**AKR1A1 – Aldo_ket_red domain-containing protein in Macaca fascicularis**

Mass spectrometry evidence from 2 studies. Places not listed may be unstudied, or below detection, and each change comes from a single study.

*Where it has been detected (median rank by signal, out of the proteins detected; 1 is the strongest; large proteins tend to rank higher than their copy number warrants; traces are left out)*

- sperm — #380 of 1500 (1 study)

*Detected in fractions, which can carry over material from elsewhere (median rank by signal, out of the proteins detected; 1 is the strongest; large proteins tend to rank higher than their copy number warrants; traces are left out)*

- cerebral cortex, synaptosomes — #730 of 7900 (1 study)

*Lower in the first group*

- sperm of adult cynomolgus macaques | cryopreservation without AFP III vs fresh | 2.2× (n=3)